== AEBP1 (AE binding protein 1) in Sus scrofa [ENSSSCP00000017744] ==

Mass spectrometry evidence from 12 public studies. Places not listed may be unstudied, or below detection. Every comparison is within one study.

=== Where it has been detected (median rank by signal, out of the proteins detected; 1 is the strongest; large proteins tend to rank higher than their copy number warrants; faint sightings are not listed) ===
* artery | #340 of 2100 (1 study)
* cerebrospinal fluid | #230 of 740 (1 study)
* endometrium | #790 of 5100 (1 study)
* breast | #840 of 2200 (1 study)
* small intestine submucosa | #790 of 1300 (1 study)
* heart | #1100 of 2400 (1 study)
* lung lower lobe | #1300 of 3200 (1 study)
* lung | #1700 of 4600 (1 study)
* left atrium | #1800 of 5200 (1 study)
* lung | #2000 of 6100 (1 study)
* right atrium | #2000 of 5200 (1 study)
* lung upper lobe | #1700 of 2900 (1 study)
* longissimus dorsi muscle | #2700 of 5100 (1 study)
* right ventricle | #2800 of 5000 (1 study)
* pancreas | #3400 of 6900 (1 study)
* left ventricle | #3100 of 5000 (1 study)

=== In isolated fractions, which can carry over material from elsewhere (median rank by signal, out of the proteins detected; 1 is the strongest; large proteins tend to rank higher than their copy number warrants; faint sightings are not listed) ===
* artery, decellularized extracellular matrix | #600 of 2400 (1 study)

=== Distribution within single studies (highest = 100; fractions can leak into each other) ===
* left atrium 100, right atrium 81, right ventricle 40, left ventricle 25

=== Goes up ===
* skeletal muscle (tibialis cranialis) of 3.5-month-old pigs; Duchenne muscular dystrophy model (DMD exon 52 deletion) vs wild type: 2.7× (n=3)

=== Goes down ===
* longissimus dorsi muscle of large-body Lijiang pigs; 6 months vs 0 months old, large-body Lijiang pigs: 1.7× (n=3)
* longissimus dorsi muscle of small-body Lijiang pigs; 6 months vs 0 months old, small-body Lijiang pigs: 2× (n=3)

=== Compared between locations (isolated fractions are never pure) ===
* heart tissue biopsies of pigs; left atrium vs left ventricle: 3.8× higher (n=3)